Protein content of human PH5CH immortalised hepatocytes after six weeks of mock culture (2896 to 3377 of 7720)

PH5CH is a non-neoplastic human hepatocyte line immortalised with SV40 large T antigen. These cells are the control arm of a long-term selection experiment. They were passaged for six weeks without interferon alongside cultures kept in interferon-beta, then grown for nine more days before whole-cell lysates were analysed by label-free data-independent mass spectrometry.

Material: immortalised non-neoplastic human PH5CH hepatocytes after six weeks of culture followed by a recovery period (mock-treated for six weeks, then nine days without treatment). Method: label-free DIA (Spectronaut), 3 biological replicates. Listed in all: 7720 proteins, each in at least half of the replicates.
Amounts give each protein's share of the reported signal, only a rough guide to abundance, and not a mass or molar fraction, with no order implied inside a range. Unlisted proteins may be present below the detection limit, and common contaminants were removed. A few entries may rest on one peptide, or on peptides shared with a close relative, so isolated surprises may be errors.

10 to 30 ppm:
* AAGAB [Q6PD74]
* AAR2 [Q9Y312]
* AATF [Q9NY61]
* ABCA6 [Q8N139]
* ABCB7 [O75027]
* ABT1 [Q9ULW3]
* ACTN3 [Q08043]
* ADI1 [Q9BV57]
* AFF4 [Q9UHB7]
* AGTRAP [Q6RW13]
* AIFM2 [Q9BRQ8]
* AIRIM [Q9NX04]
* AKAP12 [Q02952]
* AKAP8 [O43823]
* AKR1B10 [O60218]
* AKR1C1 [Q04828]
* AKR7A3 [O95154]
* ALDH1B1 [P30837]
* ALKBH8 [Q96BT7]
* AMDHD2 [Q9Y303]
* AMOTL2 [Q9Y2J4]
* AP1G2 [O75843]
* ARAF [P10398]
* ARFIP1 [P53367]
* ARHGEF28 [Q8N1W1]
* ARL6IP1 [Q15041]
* ARMC1 [Q9NVT9]
* ARMCX3 [Q9UH62]
* ASAH1 [Q13510]
* ASCC2 [Q9H1I8]
* ASH1L [Q9NR48]
* ASH2L [Q9UBL3]
* ATAD1 [Q8NBU5]
* ATG9A [Q7Z3C6]
* ATL3 [Q6DD88]
* ATP13A1 [Q9HD20]
* AURKAIP1 [Q9NWT8]
* BICC1 [Q9H694]
* BPNT2 [Q9NX62]
* BRCC3 [P46736]
* BRMS1 [Q9HCU9]
* BST2 [Q10589]
* C1orf50 [Q9BV19]
* C1orf52 [Q8N6N3]
* C1QTNF3 [Q9BXJ4]
* CAMK2G [Q13555]
* CASP8 [Q14790]
* CCDC12 [Q8WUD4]
* CCNB2 [O95067]
* CD151 [P48509]
* CD63 [P08962]
* CD81 [P60033]
* CD9 [P21926]
* CDC123 [O75794]
* CDC20 [Q12834]
* CDC34 [P49427]
* CDCA5 [Q96FF9]
* CDCA8 [Q53HL2]
* CDIPT [O14735]
* CDKAL1 [Q5VV42]
* CDKN1A [P38936]
* CETN3 [O15182]
* CHD1 [O14646]
* CHD8 [Q9HCK8]
* CHMP4A [Q9BY43]
* CIAO1 [O76071]
* CIP2A [Q8TCG1]
* CIT [O14578]
* CMC2 [Q9NRP2]
* COL6A1 [P12109]
* COMMD9 [Q9P000]
* COPRS [Q9NQ92]
* CORO1A [P31146]
* COX20 [Q5RI15]
* COX7C [P15954]
* CPSF2 [Q9P2I0]
* CSNK1D [P48730]
* CSNK2A1 [P68400]
* CSRP2 [Q16527]
* CTDP1 [Q9Y5B0]
* CTSL [P07711]
* CTTNBP2NL [Q9P2B4]
* CUL5 [Q93034]
* CWC27 [Q6UX04]
* CYTH3 [O43739]
* DAPK3 [O43293]
* DBR1 [Q9UK59]
* DCAF16 [Q9NXF7]
* DCAF7 [P61962]
* DCBLD2 [Q96PD2]
* DCTN6 [O00399]
* DDI2 [Q5TDH0]
* DDRGK1 [Q96HY6]
* DDX19B [Q9UMR2]
* DDX28 [Q9NUL7]
* DDX41 [Q9UJV9]
* DDX49 [Q9Y6V7]
* DERA [Q9Y315]
* DESI1 [Q6ICB0]
* DHRS7 [Q9Y394]
* DHX33 [Q9H6R0]
* DIAPH3 [Q9NSV4]
* DLG2 [Q15700]
* DMAP1 [Q9NPF5]
* DNAJA4 [Q8WW22]
* DNAJC1 [Q96KC8]
* DNAJC16 [Q9Y2G8]
* DNAJC17 [Q9NVM6]
* DNASE2 [O00115]
* DPM3 [Q9P2X0]
* DUS2 [Q9NX74]
* DYSF [O75923]
* ECD [O95905]
* ECE1 [P42892]
* ECI2 [O75521]
* ECSIT [Q9BQ95]
* EDIL3 [O43854]
* EEA1 [Q15075]
* EHD2 [Q9NZN4]
* EMC4 [Q5J8M3]
* EOGT [Q5NDL2]
* EPHB1 [P54762]
* ERBIN [Q96RT1]
* ESPN [B1AK53]
* EXOSC1 [Q9Y3B2]
* FAM107B [Q9H098]
* FAM20B [O75063]
* FAM83D [Q9H4H8]
* FAM98A [Q8NCA5]
* FASTKD5 [Q7L8L6]
* FDFT1 [P37268]
* FDX1 [P10109]
* FHOD1 [Q9Y613]
* FILIP1 [Q7Z7B0]
* FIS1 [Q9Y3D6]
* FKBP11 [Q9NYL4]
* FKBP15 [Q5T1M5]
* FNIP2 [Q9P278]
* FNTA [P49354]
* FOXRED1 [Q96CU9]
* FRG1 [Q14331]
* FRK [P42685]
* FYTTD1 [Q96QD9]
* GATAD2B [Q8WXI9]
* GATB [O75879]
* GATC [O43716]
* GET4 [Q7L5D6]
* GLA [P06280]
* GLG1 [Q92896]
* GLRX5 [Q86SX6]
* GLTP [Q9NZD2]
* GMPR2 [Q9P2T1]
* GNE [Q9Y223]
* GOLPH3L [Q9H4A5]
* GORASP2 [Q9H8Y8]
* GOSR1 [O95249]
* GOSR2 [O14653]
* GPALPP1 [Q8IXQ4]
* GPATCH4 [Q5T3I0]
* GRB14 [Q14449]
* GRHPR [Q9UBQ7]
* GTF3C4 [Q9UKN8]
* GTF3C5 [Q9Y5Q8]
* GTPBP8 [Q8N3Z3]
* GULP1 [Q9UBP9]
* GYS1 [P13807]
* HACD2 [Q6Y1H2]
* HARS2 [P49590]
* HAT1 [O14929]
* HAUS6 [Q7Z4H7]
* HCFC2 [Q9Y5Z7]
* HDAC6 [Q9UBN7]
* HDAC7 [Q8WUI4]
* HHIP [Q96QV1]
* HIP1 [O00291]
* HK2 [P52789]
* HKDC1 [Q2TB90]
* HLA-C [P10321]
* HMGA2 [P52926]
* HMGCS1 [Q01581]
* HMOX1 [P09601]
* HMOX2 [P30519]
* HPF1 [Q9NWY4]
* HSDL1 [Q3SXM5]
* HSPB8 [Q9UJY1]
* HTATSF1 [O43719]
* ID1 [P41134]
* IDH2 [P48735]
* IDH3G [P51553]
* IER3IP1 [Q9Y5U9]
* INTS1 [Q8N201]
* IPO8 [O15397]
* IRF2BP2 [Q7Z5L9]
* IRF2BPL [Q9H1B7]
* IRF3 [Q14653]
* IRS2 [Q9Y4H2]
* ISCA2 [Q86U28]
* ISY1 [Q9ULR0]
* JMY [Q8N9B5]
* JUNB [P17275]
* KCNMA1 [Q12791]
* KIAA1143 [Q96AT1]
* KIF18B [Q86Y91]
* KIF20A [O95235]
* KPNA5 [O15131]
* KYAT3 [Q6YP21]
* LACTB [P83111]
* LAMTOR1 [Q6IAA8]
* LCLAT1 [Q6UWP7]
* LMAN1 [P49257]
* LMAN2L [Q9H0V9]
* LSM12 [Q3MHD2]
* LTV1 [Q96GA3]
* LYAR [Q9NX58]
* MACROD1 [Q9BQ69]
* MALT1 [Q9UDY8]
* MANF [P55145]
* MAP2K3 [P46734]
* MAP4K4 [O95819]
* MAPK14 [Q16539]
* MAPK8 [P45983]
* MAPRE2 [Q15555]
* MARCKSL1 [P49006]
* MAT1A [Q00266]
* MED17 [Q9NVC6]
* MED23 [Q9ULK4]
* MERTK [Q12866]
* METAP1 [P53582]
* METAP2 [P50579]
* METTL1 [Q9UBP6]
* METTL13 [Q8N6R0]
* MICAL3 [Q7RTP6]
* MIEF1 [L0R8F8]
* MMGT1 [Q8N4V1]
* MMP14 [P50281]
* MOB4 [Q9Y3A3]
* MOCS2 [O96033]
* MPP2 [Q14168]
* MRGBP [Q9NV56]
* MRPL3 [P09001]
* MRPL49 [Q13405]
* MRPL9 [Q9BYD2]
* MRPS10 [P82664]
* MRPS5 [P82675]
* MT-ATP6 [P00846]
* MTA1 [Q13330]
* MTFP1 [Q9UDX5]
* MTG1 [Q9BT17]
* MTX1 [Q13505]
* MTX2 [O75431]
* MUC19 [Q7Z5P9]
* MYO1E [Q12965]
* NAA35 [Q5VZE5]
* NARS2 [Q96I59]
* NAT14 [Q8WUY8]
* NCK2 [O43639]
* NDUFA5 [Q16718]
* NDUFA8 [P51970]
* NDUFB4 [O95168]
* NDUFB8 [O95169]
* NELFCD [Q8IXH7]
* NFIA [Q12857]
* NGDN [Q8NEJ9]
* NHERF2 [Q15599]
* NLRX1 [Q86UT6]
* NOL11 [Q9H8H0]
* NOP10 [Q9NPE3]
* NOP58 [Q9Y2X3]
* NPAT [Q14207]
* NPM3 [O75607]
* NQO2 [P16083]
* NR3C1 [P04150]
* NUDT16L1 [Q9BRJ7]
* NUDT2 [P50583]
* NUP42 [O15504]
* NUP85 [Q9BW27]
* NXT1 [Q9UKK6]
* ORC2 [Q13416]
* ORMDL2 [Q53FV1]
* OSBPL11 [Q9BXB4]
* OSTC [Q9NRP0]
* PAK1IP1 [Q9NWT1]
* PALS1 [Q8N3R9]
* PARVA [Q9NVD7]
* PCID2 [Q5JVF3]
* PCK2 [Q16822]
* PDE4DIP [Q5VU43]
* PDIA5 [Q14554]
* PDP1 [Q9P0J1]
* PEF1 [Q9UBV8]
* PFDN5 [Q99471]
* PFDN6 [O15212]
* PGM3 [O95394]
* PHF14 [O94880]
* PHF23 [Q9BUL5]
* PIGT [Q969N2]
* PIK3C2A [O00443]
* PIP4K2C [Q8TBX8]
* PKN1 [Q16512]
* PLEKHA6 [Q9Y2H5]
* PLRG1 [O43660]
* PLXND1 [Q9Y4D7]
* POLR2H [P52434]
* POLR3C [Q9BUI4]
* POLR3F [Q9H1D9]
* POM121C [A8CG34]
* PPHLN1 [Q8NEY8]
* PPM1H [Q9ULR3]
* PPP1R10 [Q96QC0]
* PPP1R9A [Q9ULJ8]
* PPP2CA [P67775]
* PPP2R5E [Q16537]
* PRKAR1B [P31321]
* PRKRA [O75569]
* PRPF38A [Q8NAV1]
* PRSS23 [O95084]
* PSMB8 [P28062]
* PSMB9 [P28065]
* PSME3IP1 [Q9GZU8]
* PSME4 [Q14997]
* PTBP2 [Q9UKA9]
* PTCD1 [O75127]
* PTGR3 [Q8N4Q0]
* PURB [Q96QR8]
* RAB21 [Q9UL25]
* RAB23 [Q9ULC3]
* RABEP1 [Q15276]
* RABEP2 [Q9H5N1]
* RABGEF1 [Q9UJ41]
* RABL3 [Q5HYI8]
* RAI14 [Q9P0K7]
* RALA [P11233]
* RAMAC [Q9BTL3]
* RASSF2 [P50749]
* RBBP6 [Q7Z6E9]
* RBM5 [P52756]
* RCN2 [Q14257]
* RDH13 [Q8NBN7]
* RDH14 [Q9HBH5]
* REEP6 [Q96HR9]
* RIN1 [Q13671]
* RIOX1 [Q9H6W3]
* RNASEH2C [Q8TDP1]
* RNF5 [Q99942]
* RPL37A [P61513]
* RPP25L [Q8N5L8]
* RPS27A [P62979]
* RRAGB [Q5VZM2]
* RRP36 [Q96EU6]
* RRP8 [O43159]
* SAP130 [Q9H0E3]
* SCAF11 [Q99590]
* SCAF8 [Q9UPN6]
* SCD [O00767]
* SDAD1 [Q9NVU7]
* SDC1 [P18827]
* SDE2 [Q6IQ49]
* SEC63 [Q9UGP8]
* SELENOI [Q9C0D9]
* SENP3 [Q9H4L4]
* SEPTIN6 [Q14141]
* SEPTIN8 [Q92599]
* SH3BP1 [Q9Y3L3]
* SH3GLB1 [Q9Y371]
* SHC1 [P29353]
* SHCBP1 [Q8NEM2]
* SHOC2 [Q9UQ13]
* SIL1 [Q9H173]
* SKIC3 [Q6PGP7]
* SKP2 [Q13309]
* SLC12A4 [Q9UP95]
* SLC25A10 [Q9UBX3]
* SLC25A12 [O75746]
* SLC27A4 [Q6P1M0]
* SLC4A2 [P04920]
* SLU7 [O95391]
* SLX4 [Q8IY92]
* SMAP2 [Q8WU79]
* SMARCA2 [P51531]
* SMARCD2 [Q92925]
* SMARCE1 [Q969G3]
* SMG5 [Q9UPR3]
* SMN1 [Q16637]
* SMYD5 [Q6GMV2]
* SNF8 [Q96H20]
* SNRPC [P09234]
* SOX13 [Q9UN79]
* SPATS2L [Q9NUQ6]
* SPECC1 [Q5M775]
* SPRYD7 [Q5W111]
* SRP19 [P09132]
* SRXN1 [Q9BYN0]
* SSU72 [Q9NP77]
* STARD9 [Q9P2P6]
* STAU2 [Q9NUL3]
* STEAP3 [Q658P3]
* STK38 [Q15208]
* STRN3 [Q13033]
* SUGP1 [Q8IWZ8]
* SUPT4H1 [P63272]
* SVIL [O95425]
* SYAP1 [Q96A49]
* SYTL4 [Q96C24]
* SZRD1 [Q7Z422]
* TACC3 [Q9Y6A5]
* TAF9 [Q16594]
* TAOK1 [Q7L7X3]
* TATDN1 [Q6P1N9]
* TBC1D13 [Q9NVG8]
* TBC1D9B [Q66K14]
* TBK1 [Q9UHD2]
* TCAF1 [Q9Y4C2]
* TECR [Q9NZ01]
* TEX2 [Q8IWB9]
* TEX30 [Q5JUR7]
* TFIP11 [Q9UBB9]
* TGFB1 [P01137]
* THBS4 [P35443]
* THOC3 [Q96J01]
* TIMM21 [Q9BVV7]
* TIMM29 [Q9BSF4]
* TMED4 [Q7Z7H5]
* TMEM167A [Q8TBQ9]
* TMEM192 [Q8IY95]
* TMEM201 [Q5SNT2]
* TMEM30A [Q9NV96]
* TMEM63A [O94886]
* TMEM65 [Q6PI78]
* TNFRSF12A [Q9NP84]
* TOR1B [O14657]
* TOR4A [Q9NXH8]
* TOX4 [O94842]
* TP53I3 [Q53FA7]
* TP53RK [Q96S44]
* TPBG [Q13641]
* TRAPPC2L [Q9UL33]
* TRAPPC4 [Q9Y296]
* TRIM26 [Q12899]
* TRIM32 [Q13049]
* TRIM33 [Q9UPN9]
* TRIM56 [Q9BRZ2]
* TRIOBP [Q9H2D6]
* TRIP6 [Q15654]
* TRMT11 [Q7Z4G4]
* TRNAU1AP [Q9NX07]
* TSEN34 [Q9BSV6]
* TSG101 [Q99816]
* TSPO [P30536]
* TSSC4 [Q9Y5U2]
* TSSK4 [Q6SA08]
* TTI2 [Q6NXR4]
* TUBGCP3 [Q96CW5]
* UBASH3B [Q8TF42]
* UBE2D1/UBE2D4 [P51668]
* UBR7 [Q8N806]
* UFSP2 [Q9NUQ7]
* UNC119B [A6NIH7]
* UQCRB [P14927]
* URI1 [O94763]
* UROD [P06132]
* USP15 [Q9Y4E8]
* USP24 [Q9UPU5]
* USP48 [Q86UV5]
* VAC14 [Q08AM6]
* VPS11 [Q9H270]
* VRK1 [Q99986]
* VWA8 [A3KMH1]
* WAPL [Q7Z5K2]
* WDR44 [Q5JSH3]
* WDR55 [Q9H6Y2]
* WDR74 [Q6RFH5]
* WIPI2 [Q9Y4P8]
* WIZ [O95785]
* WTAP [Q15007]
* XAB2 [Q9HCS7]
* XPO4 [Q9C0E2]
* XRN1 [Q8IZH2]
* YAP1 [P46937]
* ZC3H7B [Q9UGR2]
* ZC3HC1 [Q86WB0]
* ZNF579 [Q8NAF0]
* ZNF593 [O00488]